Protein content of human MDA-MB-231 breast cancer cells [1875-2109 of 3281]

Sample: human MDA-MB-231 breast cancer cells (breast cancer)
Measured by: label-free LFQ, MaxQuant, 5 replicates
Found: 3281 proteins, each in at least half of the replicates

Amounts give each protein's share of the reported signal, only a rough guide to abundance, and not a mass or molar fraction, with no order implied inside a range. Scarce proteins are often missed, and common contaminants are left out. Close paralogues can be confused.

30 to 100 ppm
AAK1
ABI1
ABRACL
ACSL5
ACSS2
ACTR10
ADAM9
ADD1
AGTRAP
ANAPC7
AP1B1
APLP2
APOO
APP
ARFGAP1
ARHGAP18
ARHGAP29
ARHGEF18
ARHGEF2
ARL8A
ASAP1
ASNS
ATG3
ATP2B1
ATP6V0D1
BAG3
BCAT2
BICD2
BID
BYSL
CBX5
CCN2
CCNB1
CHD1L
CHMP6
CLGN
CLIP1
COG4
COIL
COMT
COPG2
COPS8
CSNK2A2
CSTF2
CTNNB1
CTNNBL1
CTSC
CUL2
DAG1
DHCR24
DIS3
DKK1
DLG1
DOHH
DPM1
DPYD
DRG2
DSG2
EIF2B4
EMC1
EMC2
EPS15
ERLIN2
FAM162A
FKBP9
FN1
GATAD2B
GEMIN5
GLRX
GLRX5
GMPPA
GMPR2
GRWD1
GSPT2
HEBP2
HECTD1
HMGCL
HSPBP1
IAH1
ICAM1
IDH3B
IFI35
IK
ILVBL
IVD
JUP
KDM1A
KGD4
KIF11
KPNA4
KRR1
LACTB2
LLGL1
LMO7
LSM14B
LZIC
MAP1S
MBP
MED20
MFAP1
MMUT
MPI
MRE11
MRPL19
MRPL2
MRPL37
MRPS22
MRPS23
MRPS27
MVB12A
MYO1B
NAA50
NAGK
NCLN
NDUFB4
NDUFS2
NDUFS5
NDUFS7
NDUFV1
NDUFV2
NECTIN2
NEK7
NELFE
NEMF
NEU1
NMI
NOP2
NOSIP
NPM3
NPTN
NRAS
NSDHL
NUBP1
NUDT2
NUMB
NUP188
NUP37
OGT
OPTN
OSGEP
PAXX
PDP1
PEX19
PHLDA1
PHYHD1
PIGT
PMPCB
PNPO
POLD1
POLR1E
POLR2H
POR
PPP1R7
PPP2R1B
PPP4C
PPP4R2
PRKCI
PSMB10
PSMF1
PSMG1
PSMG2
PTGR1
PTPN12
PTPRJ
PTRH2
PUM1
PURB
PWP1
PYCR3
RAB11FIP5
RAB22A
RAB3GAP1
RAB5B
RABGGTB
RAD50
RAI14
RAP2B
RCOR1
RFC2
RFC3
RFC4
RIF1
RING1
RPL7L1
RRAS2
RRP12
SART1
SART3
SEC63
SEL1L
SEPTIN8
SF3B5
SGPL1
SLC25A13
SLC25A22
SLC30A7
SLC35A4
SMAP1
SNW1
SNX27
SNX9
SORT1
SP100
SPAG9
SPC25
SPINT2
SRSF5
STX12
STXBP2
SUCLA2
SYMPK
TBL1XR1
TEX264
TM9SF4
TMED1
TNS3
TOP2B
TPX2
TRAPPC3
TRIOBP
TRMT10C
UBAP2
UBQLN2
UBR4
UMPS
UNC13D
USP10
VAMP7
WDFY1
WDHD1
WDR44
XPO5
XPO7
XPOT
ZW10